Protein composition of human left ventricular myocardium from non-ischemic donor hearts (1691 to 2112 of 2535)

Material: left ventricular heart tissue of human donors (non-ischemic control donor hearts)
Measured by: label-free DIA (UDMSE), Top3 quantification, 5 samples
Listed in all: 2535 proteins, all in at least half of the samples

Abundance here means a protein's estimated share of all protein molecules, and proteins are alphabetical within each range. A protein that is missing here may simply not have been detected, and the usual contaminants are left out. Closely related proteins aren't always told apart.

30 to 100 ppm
Cholesterol transporter ABCA5 (ABCA5); Actin-related protein 2 (ACTR2); Acylphosphatase-2 (ACYP2); Adhesion G protein-coupled receptor A3 (ADGRA3); Hydroxyacid-oxoacid transhydrogenase, mitochondrial (ADHFE1); Agrin (AGRN); Angiotensinogen (AGT); Aminoacyl tRNA synthase complex-interacting multifunctional protein 1 (AIMP1); A-kinase anchor protein 11 (AKAP11); A-kinase anchor protein 8 (AKAP8); Aldo-keto reductase family 1 member A1 (AKR1A1); Aldehyde dehydrogenase X, mitochondrial (ALDH1B1); Aldehyde dehydrogenase family 3 member A2 (ALDH3A2); Ankyrin repeat domain-containing protein 11 (ANKRD11); Ankyrin repeat domain-containing protein 31 (ANKRD31); Ankyrin repeat domain-containing protein 36C (ANKRD36C).
Putative annexin A2-like protein (ANXA2P2); AP-1 complex subunit beta-1 (AP1B1); AP-2 complex subunit beta (AP2B1); DNA repair nuclease/redox regulator APEX1 (APEX1); Apolipoprotein A-IV (APOA4); Apolipoprotein D (APOD); RNA helicase aquarius (AQR); Brefeldin A-inhibited guanine nucleotide-exchange protein 3 (ARFGEF3); Rho GTPase-activating protein 29 (ARHGAP29); Rho GTPase-activating protein 35 (ARHGAP35); ADP-ribosylation factor-like protein 1 (ARL1); Actin-related protein 2/3 complex subunit 2 (ARPC2); Sodium/potassium-transporting ATPase subunit alpha-4 (ATP1A4); Sarcoplasmic/endoplasmic reticulum calcium ATPase 3 (ATP2A3); V-type proton ATPase catalytic subunit A (ATP6V1A); Phospholipid-transporting ATPase IC (ATP8B1).
Probable phospholipid-transporting ATPase IIB (ATP9B); Methylglutaconyl-CoA hydratase, mitochondrial (AUH); Zinc-alpha-2-glycoprotein (AZGP1); Bromodomain adjacent to zinc finger domain protein 1A (BAZ1A); Mitochondrial chaperone BCS1 (BCS1L); eIF5-mimic protein 1 (BZW2); Complement C1q subcomponent subunit B (C1QB); Complement C1q subcomponent subunit C (C1QC); Complement C4-A (C4A); Complement component C8 gamma chain (C8G); Cathelicidin antimicrobial peptide (CAMP); Calmodulin-regulated spectrin-associated protein 1 (CAMSAP1); Calpain-2 catalytic subunit (CAPN2); Caprin-2 (CAPRIN2); F-actin-capping protein subunit alpha-1 (CAPZA1); Coiled-coil domain-containing protein 158 (CCDC158).
Coiled-coil domain-containing protein 18 (CCDC18); Coiled-coil domain-containing protein 180 (CCDC180); Coiled-coil domain-containing protein 186 (CCDC186); Coiled-coil domain-containing protein 66 (CCDC66); Coiled-coil domain-containing protein 7 (CCDC7); CD99 antigen (CD99); Cyclin-dependent kinase 13 (CDK13); Centrosomal protein of 104 kDa (CEP104); Cilia- and flagella-associated protein 45 (CFAP45); Cilia- and flagella-associated protein 58 (CFAP58); Cingulin-like protein 1 (CGNL1); Calcineurin B homologous protein 1 (CHP1); Cytoskeleton-associated protein 4 (CKAP4); Calmegin (CLGN); Mitochondrial disaggregase (CLPB); Chymase (CMA1).
Carboxymethylenebutenolidase homolog (CMBL); Cyclic nucleotide-gated channel beta-1 (CNGB1); Metal transporter CNNM1 (CNNM1); Cytochrome c oxidase assembly factor 6 homolog (COA6); Coatomer subunit alpha (COPA); COP9 signalosome complex subunit 4 (COPS4); Ubiquinone biosynthesis monooxygenase COQ6, mitochondrial (COQ6); NADPH-dependent 3-demethoxyubiquinone 3-hydroxylase, mitochondrial (COQ7); Carnitine O-palmitoyltransferase 1, liver isoform (CPT1A); Death domain-containing protein CRADD (CRADD); Adapter molecule crk (CRK); CUB and sushi domain-containing protein 2 (CSMD2); Casein kinase II subunit alpha 3 (CSNK2A3); Catenin delta-1 (CTNND1); Cubilin (CUBN); Cullin-9 (CUL9).
Homeobox protein cut-like 1 (CUX1); Cytoplasmic FMR1-interacting protein 1 (CYFIP1); Small ribosomal subunit protein mS29 (DAP3); Protocadherin-16 (DCHS1); Spliceosome RNA helicase DDX39B (DDX39B); ATP-dependent RNA helicase DDX3X (DDX3X); Probable ATP-dependent RNA helicase DDX49 (DDX49); Probable ATP-dependent RNA helicase DDX5 (DDX5); Probable ATP-dependent RNA helicase DDX60-like (DDX60L); 2-oxoadipate dehydrogenase complex component E1 (DHTKD1); Diablo IAP-binding mitochondrial protein (DIABLO); Rho GTPase-activating protein 7 (DLC1); DmX-like protein 2 (DMXL2); DnaJ homolog subfamily A member 4 (DNAJA4); DnaJ homolog subfamily B member 6 (DNAJB6); Dynamin-3 (DNM3).
Dynamin-binding protein (DNMBP); Dedicator of cytokinesis protein 1 (DOCK1); Dedicator of cytokinesis protein 11 (DOCK11); Dedicator of cytokinesis protein 3 (DOCK3); Dedicator of cytokinesis protein 5 (DOCK5); Protein DOP1A (DOP1A); Dihydropyrimidinase-related protein 3 (DPYSL3); Dynein regulatory complex subunit 7 (DRC7); Desmocollin-2 (DSC2); Dynein light chain Tctex-type 1 (DYNLT1); Elongation factor 1-delta (EEF1D); EGF-containing fibulin-like extracellular matrix protein 1 (EFEMP1); Eukaryotic translation initiation factor 3 subunit C (EIF3C); Eukaryotic translation initiation factor 4 gamma 3 (EIF4G3); Eukaryotic translation initiation factor 5 (EIF5); Eukaryotic translation initiation factor 5B (EIF5B).
Eukaryotic translation initiation factor 6 (EIF6); EMILIN-1 (EMILIN1); EMILIN-3 (EMILIN3); Ectopic P granules protein 5 homolog (EPG5); Epoxide hydrolase 1 (EPHX1); Enhancer of rudimentary homolog (ERH); Endoplasmic reticulum resident protein 44 (ERP44); Prothrombin (F2); Coagulation factor VIII (F8); Coagulation factor IX (F9); Fanconi anemia group A protein (FANCA); Phenylalanine--tRNA ligase alpha subunit (FARSA); Fatty acid synthase (FASN); Protocadherin Fat 2 (FAT2); Fibroblast growth factor receptor 2 (FGFR2); Peptidyl-prolyl cis-trans isomerase FKBP2 (FKBP2).
Peptidyl-prolyl cis-trans isomerase FKBP4 (FKBP4); Flotillin-1 (FLOT1); Vascular endothelial growth factor receptor 1 (FLT1); Fructosamine-3-kinase (FN3K); Protein furry homolog-like (FRYL); RNA-binding protein FUS (FUS); FYVE and coiled-coil domain-containing protein 1 (FYCO1); Trifunctional purine biosynthetic protein adenosine-3 (GART); Gamma-glutamylcyclotransferase (GGCT); Geranylgeranyl pyrophosphate synthase (GGPS1); Golgi apparatus protein 1 (GLG1); Glyoxalase domain-containing protein 4 (GLOD4); Guanine nucleotide-binding protein G(I)/G(S)/G(O) subunit gamma-12 (GNG12); Glypican-1 (GPC1); Probable G-protein coupled receptor 179 (GPR179); Glutathione peroxidase 1 (GPX1).
Glutamate receptor ionotropic, delta-1 (GRID1); Glutamate receptor ionotropic, NMDA 2A (GRIN2A); Glutamate receptor ionotropic, NMDA 2B (GRIN2B); GRIP1-associated protein 1 (GRIPAP1); Eukaryotic peptide chain release factor GTP-binding subunit ERF3A (GSPT1); Glutathione S-transferase Mu 4 (GSTM4); Haloacid dehalogenase-like hydrolase domain-containing protein 2 (HDHD2); HEAT repeat-containing protein 1 (HEATR1); Heme-binding protein 1 (HEBP1); Probable E3 ubiquitin-protein ligase HERC6 (HERC6); Zinc finger protein 40 (HIVEP1); Hydroxymethylglutaryl-CoA lyase, mitochondrial (HMGCL); Heme oxygenase 2 (HMOX2); Heterogeneous nuclear ribonucleoprotein D-like (HNRNPDL); Heterogeneous nuclear ribonucleoprotein L (HNRNPL); Heterogeneous nuclear ribonucleoprotein M (HNRNPM).
Protein Hook homolog 3 (HOOK3); Haptoglobin-related protein (HPR); Histidine-rich glycoprotein (HRG); Putative heat shock protein HSP 90-beta-3 (HSP90AB3P); Putative heat shock protein HSP 90-beta 4 (HSP90AB4P); Heat shock 70 kDa protein 1-like (HSPA1L); Heat shock-related 70 kDa protein 2 (HSPA2); Putative heat shock 70 kDa protein 7 (HSPA7); Hypoxia up-regulated protein 1 (HYOU1); Cation-independent mannose-6-phosphate receptor (IGF2R); Immunoglobulin heavy constant mu (IGHM); Immunoglobulin heavy variable 1-2 (IGHV1-2); Immunoglobulin heavy variable 1-8 (IGHV1-8); Immunoglobulin heavy variable 4-38-2 (IGHV4-38-2); Immunoglobulin kappa variable 2-28 (IGKV2-28); Immunoglobulin kappa variable 3-11 (IGKV3-11).
Immunoglobulin superfamily member 10 (IGSF10); Interleukin enhancer-binding factor 2 (ILF2); Alpha-internexin (INA); Importin-7 (IPO7); Integrin alpha-2 (ITGA2); Integrin alpha-V (ITGAV); Inter-alpha-trypsin inhibitor heavy chain H2 (ITIH2); Intersectin-2 (ITSN2); Probable JmjC domain-containing histone demethylation protein 2C (JMJD1C); Junctophilin-2 (JPH2); KN motif and ankyrin repeat domain-containing protein 2 (KANK2); KN motif and ankyrin repeat domain-containing protein 4 (KANK4); BTB/POZ domain-containing protein KCTD12 (KCTD12); Lysine-specific demethylase 5A (KDM5A); Sickle tail protein homolog (KIAA1217); Kinesin-like protein KIF14 (KIF14).
Kinesin-like protein KIF15 (KIF15); Kinesin-1 heavy chain (KIF5B); Kelch-like protein 41 (KLHL41); Kinetochore-associated protein 1 (KNTC1); Protein KRI1 homolog (KRI1); Keratin, type I cytoskeletal 19 (KRT19); Laminin subunit alpha-1 (LAMA1); Ragulator complex protein LAMTOR1 (LAMTOR1); Leucine--tRNA ligase, cytoplasmic (LARS1); LIM and cysteine-rich domains protein 1 (LMCD1); Leiomodin-2 (LMOD2); Leucyl-cystinyl aminopeptidase (LNPEP); Lipoma-preferred partner (LPP); Low-density lipoprotein receptor-related protein 6 (LRP6); Leucine-rich repeat-containing protein 45 (LRRC45); Leucine-rich repeat-containing protein 47 (LRRC47).
Leucine-rich repeat and coiled-coil domain-containing protein 1 (LRRCC1); Cation-dependent mannose-6-phosphate receptor (M6PR); Myristoylated alanine-rich C-kinase substrate (MARCKS); Meiosis regulator and mRNA stability factor 1 (MARF1); Matrin-3 (MATR3); DNA replication licensing factor MCM6 (MCM6); Multiple C2 and transmembrane domain-containing protein 1 (MCTP1); NADP-dependent malic enzyme (ME1); Methylmalonyl-CoA mutase, mitochondrial (MMUT); MORC family CW-type zinc finger protein 3 (MORC3); Maestro heat-like repeat-containing protein family member 1 (MROH1); mRNA turnover protein 4 homolog (MRTO4); DNA mismatch repair protein Msh6 (MSH6); Mitochondrial fission regulator 1-like (MTFR1L); Serine/threonine-protein kinase mTOR (MTOR); Putative uncharacterized protein MYH16 (MYH16).
Myosin-2 (MYH2); Myosin light chain 1/3, skeletal muscle isoform (MYL1); Unconventional myosin-XV (MYO15A); Myocardial zonula adherens protein (MYZAP); NEDD8-activating enzyme E1 regulatory subunit (NAE1); N-acetyl-D-glucosamine kinase (NAGK); Alpha-soluble NSF attachment protein (NAPA); Asparagine--tRNA ligase, cytoplasmic (NARS1); Nuclear autoantigenic sperm protein (NASP); Merlin (NF2); NHL repeat-containing protein 2 (NHLRC2); Protein NipSnap homolog 1 (NIPSNAP1); Protein NipSnap homolog 3A (NIPSNAP3A); Nitric oxide synthase 1 (NOS1); Neurogenic locus notch homolog protein 1 (NOTCH1); Centriole and centriolar satellite protein OFD1 (OFD1).
Otoferlin (OTOF); Serine/threonine-protein kinase OSR1 (OXSR1); Proliferation-associated protein 2G4 (PA2G4); Beta-parvin (PARVB); Protocadherin-17 (PCDH17); Proprotein convertase subtilisin/kexin type 5 (PCSK5); Proprotein convertase subtilisin/kexin type 9 (PCSK9); Protein disulfide-isomerase A4 (PDIA4); [Pyruvate dehydrogenase (acetyl-transferring)] kinase isozyme 1, mitochondrial (PDK1); [Pyruvate dehydrogenase (acetyl-transferring)] kinase isozyme 4, mitochondrial (PDK4); Astrocytic phosphoprotein PEA-15 (PEA15); Platelet endothelial cell adhesion molecule (PECAM1); ATP-dependent 6-phosphofructokinase, liver type (PFKL); Phosphoglycerate kinase 2 (PGK2); PHD finger protein 3 (PHF3); Phosphatidylinositol 3-kinase C2 domain-containing subunit gamma (PIK3C2G).
Phosphatidylinositol 4,5-bisphosphate 3-kinase catalytic subunit alpha isoform (PIK3CA); Presequence protease, mitochondrial (PITRM1); Polycystin-1 (PKD1); Pyruvate kinase PKLR (PKLR); Serine/threonine-protein kinase N1 (PKN1); Serine/threonine-protein kinase N2 (PKN2); Phospholipase A-2-activating protein (PLAA); 1-phosphatidylinositol 4,5-bisphosphate phosphodiesterase beta-2 (PLCB2); 1-phosphatidylinositol 4,5-bisphosphate phosphodiesterase epsilon-1 (PLCE1); Inactive phospholipase C-like protein 1 (PLCL1); Plasminogen (PLG); Perilipin-3 (PLIN3); Mitochondrial-processing peptidase subunit alpha (PMPCA); Mitochondrial-processing peptidase subunit beta (PMPCB); Popeye domain-containing protein 1 (POPDC1); POTE ankyrin domain family member F (POTEF).
Putative beta-actin-like protein 3 (POTEKP); Liprin-alpha-2 (PPFIA2); Peptidyl-prolyl cis-trans isomerase B (PPIB); Serine/threonine-protein phosphatase 2A 55 kDa regulatory subunit B alpha isoform (PPP2R2A); 5'-AMP-activated protein kinase subunit beta-2 (PRKAB2); cGMP-dependent protein kinase 2 (PRKG2); Protein arginine N-methyltransferase 5 (PRMT5); Ribose-phosphate pyrophosphokinase 1 (PRPS1); PH and SEC7 domain-containing protein 2 (PSD2); 26S proteasome non-ATPase regulatory subunit 12 (PSMD12); 26S proteasome non-ATPase regulatory subunit 3 (PSMD3); 26S proteasome non-ATPase regulatory subunit 4 (PSMD4); 26S proteasome non-ATPase regulatory subunit 9 (PSMD9); Proteasome activator complex subunit 4 (PSME4); Prostaglandin reductase 1 (PTGR1); Prostaglandin reductase 3 (PTGR3).
Serine/threonine-protein phosphatase 2A activator (PTPA); Glutamine--tRNA ligase (QARS1); Ras-related protein Rab-12 (RAB12); Ras-related protein Rab-5A (RAB5A); Ras-related protein Rab-5B (RAB5B); Ras-related protein Rab-5C (RAB5C); Ras-related protein Rab-6A (RAB6A); RAD51-associated protein 2 (RAD51AP2); Ras-related protein Rap-1A (RAP1A); Ras GTPase-activating protein 3 (RASA3); E3 ubiquitin-protein ligase RBBP6 (RBBP6); ATP-dependent DNA helicase Q5 (RECQL5); RANBP2-like and GRIP domain-containing protein 1 (RGPD1); RanBP2-like and GRIP domain-containing protein 4 (RGPD4); Regulator of G-protein signaling 12 (RGS12); Guanine nucleotide exchange factor subunit RIC1 (RIC1).
E3 ubiquitin-protein ligase BRE1B (RNF40); RNA-binding protein RO60 (RO60); Oxygen-regulated protein 1 (RP1); Large ribosomal subunit protein uL23 (RPL23A); Large ribosomal subunit protein uL24 (RPL26); Large ribosomal subunit protein eL6 (RPL6); Large ribosomal subunit protein uL2 (RPL8); Small ribosomal subunit protein eS10 (RPS10); Small ribosomal subunit protein eS19 (RPS19); Small ribosomal subunit protein uS12 (RPS23); Small ribosomal subunit protein eS8 (RPS8); GTP-binding protein RAD (RRAD); Ras-related protein R-Ras2 (RRAS2); Ribosome-binding protein 1 (RRBP1); RNA transcription, translation and transport factor protein (RTRAF); RUN and FYVE domain-containing protein 1 (RUFY1).
RuvB-like 2 (RUVBL2); Serine--tRNA ligase, cytoplasmic (SARS1); Serine--tRNA ligase, mitochondrial (SARS2); Ribosome maturation protein SBDS (SBDS); Saccharopine dehydrogenase-like oxidoreductase (SCCPDH); Sterol carrier protein 2 (SCP2); SCY1-like protein 2 (SCYL2); Protein transport protein Sec23A (SEC23A); Septin-7 (SEPTIN7); Histone-lysine N-methyltransferase SETD1A (SETD1A); Splicing factor 3B subunit 1 (SF3B1); Splicing factor 3B subunit 2 (SF3B2); Alpha-sarcoglycan (SGCA); Small glutamine-rich tetratricopeptide repeat-containing protein alpha (SGTA); Adapter SH3BGRL (SH3BGRL); Endophilin-B1 (SH3GLB1).
Protein Shroom2 (SHROOM2); Signal-induced proliferation-associated 1-like protein 2 (SIPA1L2); Signal-induced proliferation-associated 1-like protein 3 (SIPA1L3); Electrogenic aspartate/glutamate antiporter SLC25A13, mitochondrial (SLC25A13); Long-chain fatty acid transport protein 1 (SLC27A1); Long-chain fatty acid transport protein 6 (SLC27A6); SRA stem-loop-interacting RNA-binding protein, mitochondrial (SLIRP); Small acidic protein (SMAP); SWI/SNF complex subunit SMARCC2 (SMARCC2); Structural maintenance of chromosomes protein 1A (SMC1A); Structural maintenance of chromosomes protein 4 (SMC4); Structural maintenance of chromosomes protein 5 (SMC5); Structural maintenance of chromosomes protein 6 (SMC6); Smoothelin (SMTN); Staphylococcal nuclease domain-containing protein 1 (SND1); Small nuclear ribonucleoprotein F (SNRPF).
SNW domain-containing protein 1 (SNW1); Sorting nexin-3 (SNX3); Extracellular superoxide dismutase [Cu-Zn] (SOD3); Son of sevenless homolog 1 (SOS1); C-Jun-amino-terminal kinase-interacting protein 4 (SPAG9); Serine protease inhibitor Kazal-type 5 (SPINK5); Spectrin beta chain, non-erythrocytic 4 (SPTBN4); Serine/arginine-rich splicing factor 1 (SRSF1); Serine/arginine-rich splicing factor 2 (SRSF2); Lupus La protein (SSB); Sarcospan (SSPN); Translocon-associated protein subunit alpha (SSR1); Serine/threonine-protein kinase 31 (STK31); Striatin (STRN); Syntaxin-7 (STX7); SUN domain-containing protein 2 (SUN2).
ATP-dependent RNA helicase SUPV3L1, mitochondrial (SUPV3L1); Transforming acidic coiled-coil-containing protein 3 (TACC3); Transgelin-3 (TAGLN3); Protein TASOR (TASOR); Protein TASOR 2 (TASOR2); Teneurin-2 (TENM2); Testis-expressed protein 15 (TEX15); Thyroid hormone receptor-associated protein 3 (THRAP3); Tight junction protein 2 (TJP2); Serine/threonine-protein kinase tousled-like 2 (TLK2); Tropomodulin-3 (TMOD3); Mitochondrial import receptor subunit TOM40 homolog (TOMM40); DNA topoisomerase 2-beta (TOP2B); TP53-binding protein 1 (TP53BP1); Tryptase alpha/beta-1 (TPSAB1); E3 ubiquitin-protein ligase TRIM15 (TRIM15).
E3 ubiquitin-protein ligase TRIM37 (TRIM37); E3 ubiquitin-protein ligase TRIM63 (TRIM63); Probable tRNA (uracil-O(2)-)-methyltransferase (TRMT44); Elongation factor Ts, mitochondrial (TSFM); Thiosulfate sulfurtransferase (TST); Tubulin alpha-3C chain (TUBA3C); Tubulin beta-2A chain (TUBB2A); Gamma-tubulin complex component 2 (TUBGCP2); Gamma-tubulin complex component 6 (TUBGCP6); Thioredoxin domain-containing protein 5 (TXNDC5); Thioredoxin reductase 1, cytoplasmic (TXNRD1); NEDD8-conjugating enzyme Ubc12 (UBE2M); Ubiquilin-1 (UBQLN1); Ubiquilin-2 (UBQLN2); E3 ubiquitin-protein ligase UBR1 (UBR1); Ubiquitin carboxyl-terminal hydrolase isozyme L3 (UCHL3).
UDP-glucose:glycoprotein glucosyltransferase 2 (UGGT2); Protein unc-13 homolog A (UNC13A); General vesicular transport factor p115 (USO1); Ubiquitin carboxyl-terminal hydrolase 47 (USP47); Ubiquitin carboxyl-terminal hydrolase 53 (USP53); U3 small nucleolar RNA-associated protein 14 homolog A (UTP14A); Valine--tRNA ligase (VARS1); Vacuolar protein sorting-associated protein 18 homolog (VPS18); WD repeat- and FYVE domain-containing protein 4 (WDFY4); WD repeat-containing protein 11 (WDR11); Protein KIBRA (WWC1); DNA repair protein complementing XP-C cells (XPC); Xaa-Pro aminopeptidase 3 (XPNPEP3); Exportin-5 (XPO5); 5'-3' exoribonuclease 1 (XRN1); Y-box-binding protein 1 (YBX1).
Zinc finger E-box-binding homeobox 2 (ZEB2); Zinc finger homeobox protein 3 (ZFHX3); 5'-3' DNA helicase ZGRF1 (ZGRF1); Zinc finger protein 541 (ZNF541); Zinc finger SWIM domain-containing protein 6 (ZSWIM6); Zyxin (ZYX).